== Alba domain-containing protein (Ahy_A07g037378), Arachis hypogaea ==

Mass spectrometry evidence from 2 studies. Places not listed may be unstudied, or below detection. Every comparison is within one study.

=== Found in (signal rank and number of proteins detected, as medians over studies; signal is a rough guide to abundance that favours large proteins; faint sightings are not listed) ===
• seed	#710 of 3100 (1 study)
• gynophore	#1900 of 5700 (1 study)

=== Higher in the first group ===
• gynophores (pegs) of field-grown peanut cultivar Huayu 25; underground pegs (5 days in soil) vs aerial pegs: 2× (n=3)